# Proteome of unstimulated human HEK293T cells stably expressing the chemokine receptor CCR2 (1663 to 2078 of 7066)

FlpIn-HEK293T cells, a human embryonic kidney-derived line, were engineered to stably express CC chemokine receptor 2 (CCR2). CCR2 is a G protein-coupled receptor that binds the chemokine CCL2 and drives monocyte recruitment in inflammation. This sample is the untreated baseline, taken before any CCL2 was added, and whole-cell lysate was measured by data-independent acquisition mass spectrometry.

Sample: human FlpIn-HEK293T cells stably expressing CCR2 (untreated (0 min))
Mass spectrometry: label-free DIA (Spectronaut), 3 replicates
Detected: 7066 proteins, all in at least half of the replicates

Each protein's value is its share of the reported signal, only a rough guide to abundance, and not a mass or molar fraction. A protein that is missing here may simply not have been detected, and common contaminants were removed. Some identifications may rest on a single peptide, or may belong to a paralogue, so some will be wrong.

gene	amount (ppm)	detected in
PREP	65	3/3
RBM34	65	3/3
FH	65	3/3
NDUFA2	65	3/3
RAB18	65	3/3
SCRIB	65	3/3
RALB	65	3/3
POP1	65	3/3
AP1M1	64	3/3
UBL4A	64	3/3
TLE4	64	3/3
PYCR2	64	3/3
NUP153	64	3/3
Q9Y2S0	64	3/3
EXOSC1	64	3/3
UQCRQ	64	3/3
RABIF	64	3/3
PSMD10	64	3/3
MAVS	64	3/3
STK24	64	3/3
PIH1D1	64	3/3
SRPRB	64	3/3
GTF3C5	64	3/3
EIF4A2	64	3/3
POLR2I	64	3/3
PAFAH1B1	64	3/3
NDUFB8	64	3/3
TP53	64	3/3
AHCYL2	63	3/3
NIPSNAP2	63	3/3
KIF4A	63	3/3
IWS1	63	3/3
PDS5A	63	3/3
AP1G1	63	3/3
CPSF7	63	3/3
PMVK	63	3/3
BASP1	63	3/3
WDR12	63	3/3
COL1A1	63	2/3
NUCB1	63	3/3
AP2M1	63	3/3
PFN2	63	3/3
GYS1	63	3/3
GPD2	63	3/3
ATOX1	63	3/3
GCLM	63	3/3
PI4KA	62	3/3
ACADSB	62	3/3
POLA2	62	3/3
RAD21	62	3/3
TXNDC16	62	3/3
SNRNP40	62	3/3
SNCA	62	3/3
EMSY	62	3/3
ZC3H11A	62	3/3
LARP4	62	3/3
GFM1	62	3/3
BCAT1	62	3/3
MRPL58	62	3/3
WDR18	62	3/3
RPF2	62	3/3
PMPCB	62	3/3
C8orf33	61	3/3
SMCHD1	61	3/3
EXOSC9	61	3/3
OSBP	61	3/3
STAG2	61	3/3
BRD2	61	3/3
RPS23	61	3/3
RAB35	61	3/3
DLGAP5	61	3/3
FKBP5	61	3/3
RPRD1A	61	3/3
UBA6	61	3/3
PTPN1	61	3/3
MRPL40	61	3/3
MYO6	61	3/3
NDUFA13	61	3/3
BLTP2	61	3/3
CTNNA1	61	3/3
LUC7L	61	3/3
GORASP2	61	3/3
ARHGEF2	61	3/3
HNRNPH2	61	3/3
DNM3	60	3/3
JMJD4	60	3/3
UGP2	60	3/3
MRPL38	60	3/3
GATAD2B	60	3/3
NHLRC2	60	3/3
GPS1	60	3/3
AP3D1	60	3/3
MAP2K2	60	3/3
DNTTIP2	60	3/3
PAPOLA	60	3/3
CDK5RAP3	60	3/3
STAM	60	3/3
CHUK	60	3/3
SH3BGRL3	60	3/3
OGT	60	3/3
DDX56	60	3/3
DRG2	60	3/3
PPID	60	3/3
MRPL39	60	3/3
NAE1	60	3/3
RANBP2	60	3/3
CYB5A	60	3/3
CHAMP1	60	3/3
PLP2	59	3/3
ARHGEF1	59	3/3
PDXP	59	3/3
TOP2B	59	3/3
CHMP2A	59	3/3
SH3BGRL	59	3/3
MRPL13	59	3/3
CAMK1	59	3/3
THUMPD3	59	3/3
GLS	59	3/3
POLD1	59	3/3
GALNT2	59	3/3
RAB9A	59	3/3
DCTN3	58	3/3
MRPS9	58	3/3
HMBS	58	3/3
NCDN	58	3/3
SEPTIN11	58	3/3
GMDS	58	3/3
ASRGL1	58	3/3
KIF1A	58	3/3
CYB5R1	58	3/3
UBR4	58	3/3
LYPLA2	58	3/3
SKIC2	58	3/3
LSR	58	3/3
BUD31	58	3/3
AP3M1	58	3/3
SCARB1	58	3/3
WDR5	58	3/3
MCCC2	58	3/3
SUCLA2	58	3/3
HAX1	58	3/3
ADD1	58	3/3
SMAP2	58	3/3
BAG3	58	3/3
LAMTOR1	57	3/3
COPG1	57	3/3
PPP1R12A	57	3/3
TACC3	57	3/3
MRPL19	57	3/3
GINS3	57	3/3
KTN1	57	3/3
PHIP	57	3/3
NUBP2	57	3/3
RPL36A	57	3/3
GINS4	57	3/3
UBE2O	57	3/3
MRPS31	57	3/3
SRPRA	57	3/3
OSBPL8	57	3/3
NAGK	57	3/3
PLIN3	57	3/3
CHMP4B	57	3/3
RCL1	57	3/3
SEC24A	57	3/3
POLE3	56	3/3
SSU72	56	3/3
EMC7	56	3/3
PRKAA1	56	3/3
USP9X	56	3/3
MPDU1	56	3/3
PRPF31	56	3/3
CARS2	56	3/3
CPSF3	56	3/3
KIN	56	3/3
MTX1	56	3/3
AGL	56	3/3
CTBP2	56	3/3
CUL4B	56	3/3
DERA	56	3/3
PRKAR2A	56	3/3
PNPO	56	3/3
UFM1	56	3/3
ESYT2	56	3/3
MDN1	56	3/3
SLTM	56	3/3
NRAS	56	3/3
EIF4EBP1	56	3/3
HAGH	55	3/3
MOV10	55	3/3
POLR2D	55	3/3
SACM1L	55	3/3
DDX20	55	3/3
TPM1	55	3/3
SRA1	55	3/3
CSNK2A2	55	3/3
POLR2C	55	3/3
PRKACB	55	3/3
DPP3	55	3/3
ALDH4A1	55	3/3
GEMIN4	55	3/3
CYP51A1	55	3/3
ATG4B	55	3/3
COIL	55	3/3
SEC61B	55	3/3
POLR1A	55	3/3
ASPSCR1	55	3/3
ARL6IP5	55	3/3
YARS2	55	3/3
RAB13	55	3/3
RBM22	54	3/3
SEC11A	54	3/3
VTA1	54	3/3
NUFIP2	54	3/3
WNK1	54	3/3
SLX9	54	3/3
WASL	54	3/3
MMAB	54	3/3
ZNRD2	54	3/3
HM13	54	3/3
PSMB6	54	3/3
DDX24	54	3/3
ATP1B1	54	3/3
EXOSC7	54	3/3
FIP1L1	54	3/3
TMED9	54	3/3
SUMF2	54	3/3
EFHD2	54	3/3
TARS3	54	3/3
RTCA	54	3/3
NUP98	53	3/3
BROX	53	3/3
DICER1	53	3/3
ZNF598	53	3/3
RPS6KA3	53	3/3
SART1	53	3/3
GMPPB	53	3/3
TFG	53	3/3
DSP	53	3/3
GNAI3	53	3/3
GLRX	53	3/3
ALDH5A1	53	3/3
MRPS27	53	3/3
PAWR	53	3/3
GTF2F2	53	3/3
MRPL41	53	3/3
ADPRS	53	3/3
INA	53	3/3
PPP4R3A	52	3/3
CMTR1	52	3/3
GLRX5	52	3/3
ZNF622	52	3/3
CAST	52	3/3
PHAX	52	3/3
SMARCA4	52	3/3
ALDH1B1	52	3/3
PRPF38B	52	3/3
NELFB	52	3/3
LCMT1	52	3/3
NAPG	52	3/3
KIF13B	52	3/3
RNF40	52	3/3
FNTA	52	3/3
COPS4	52	3/3
AAMP	52	3/3
ALDH16A1	52	3/3
METAP1	52	3/3
WASF2	52	3/3
MRPS6	52	3/3
QDPR	52	3/3
LCLAT1	52	3/3
ZMPSTE24	52	3/3
TPM2	52	3/3
ELP1	52	3/3
GTF2A1	52	3/3
STRN	52	3/3
GGPS1	52	3/3
SCML2	52	3/3
NUP54	52	3/3
KYAT3	51	3/3
MRPL47	51	3/3
NUP88	51	3/3
CTNND1	51	3/3
THOP1	51	3/3
LYRM7	51	3/3
CTNNB1	51	3/3
NAA20	51	3/3
SMARCE1	51	3/3
CHAF1B	51	3/3
PRP4K	51	3/3
NXF1	51	3/3
ATP6V1H	51	3/3
TBCD	51	3/3
INPP5F	51	3/3
TMEM43	50	3/3
STXBP1	50	3/3
RFC1	50	3/3
CC2D1A	50	3/3
CFAP20	50	3/3
MAP4K4	50	3/3
HLA-G	50	3/3
TSPAN3	50	3/3
UBFD1	50	3/3
PUM1	50	3/3
MYLK	50	3/3
RRP9	50	3/3
CNN2	50	3/3
MRPL43	50	3/3
ZRANB2	50	3/3
NDRG3	50	3/3
RABGGTA	50	3/3
CDK9	50	3/3
TFCP2	50	3/3
ARPC1B	50	3/3
PDXDC1	50	3/3
MAGED2	50	3/3
LYPLA1	50	3/3
GPHN	50	3/3
OCIAD1	50	3/3
CNOT9	50	3/3
CEBPZ	50	3/3
PUDP	50	3/3
RAB5C	50	3/3
PTPN18	50	3/3
SARM1	49	3/3
NVL	49	3/3
LRWD1	49	3/3
QNG1	49	3/3
KMT2B	49	3/3
OGDH	49	3/3
TRIOBP	49	3/3
MSI2	49	3/3
HTATSF1	49	3/3
NME2P1	49	3/3
GTF2B	49	3/3
AMPD2	49	3/3
CUL1	49	3/3
DSG2	49	3/3
MRPL53	49	3/3
CPD	49	3/3
CCDC12	49	3/3
UTP15	49	3/3
NDUFA12	49	3/3
TXNRD2	49	3/3
SCD	49	3/3
RNASEH2B	49	3/3
TFIP11	49	3/3
SPC24	49	3/3
TOR1AIP1	49	3/3
CRABP2	49	3/3
POLR2A	48	3/3
FTO	48	3/3
FRG1	48	3/3
SNAPIN	48	3/3
FAHD1	48	3/3
CALD1	48	3/3
PDLIM7	48	3/3
CAMK2B	48	3/3
DCAF7	48	3/3
COA4	48	3/3
PPP4R2	48	3/3
MRPS5	48	3/3
HDAC2	48	3/3
AARS2	48	3/3
ARFGAP1	48	3/3
LEMD2	48	3/3
YTHDF3	48	3/3
ATP6V1C1	48	3/3
LLGL1	48	3/3
RAD18	48	3/3
RPAP3	48	3/3
MRPL46	48	3/3
ARL8A	47	3/3
MYCBP	47	3/3
CD47	47	3/3
UBQLN1	47	3/3
LARP7	47	3/3
RIF1	47	3/3
AKR7A2	47	3/3
GULP1	47	3/3
PPP3CA	47	3/3
MRPS28	47	3/3
GOLT1B	47	3/3
ISY1	47	3/3
COA7	47	3/3
TPRG1L	47	3/3
AKT1S1	47	3/3
CELF1	47	3/3
SEC16A	47	3/3
TELO2	47	3/3
CHRAC1	47	3/3
FXR1	47	3/3
TBC1D15	47	3/3
CHP1	47	3/3
CPSF1	47	3/3
OGFOD1	47	3/3
TTC4	47	3/3
NCOA5	47	3/3
CDH2	47	3/3
MEA1	47	3/3
PWP2	47	3/3
RBM15	47	3/3
ECHDC1	47	3/3
MRPL18	47	3/3
GYG1	47	3/3
NPC2	47	3/3
MCRIP1	46	3/3
NOSIP	46	3/3
TRMT1	46	3/3
MRPS16	46	3/3
AATF	46	3/3
GAN	46	3/3
ATAD1	46	3/3
ATP5MK	46	3/3
GBF1	46	3/3
TEX10	46	3/3
DHX16	46	3/3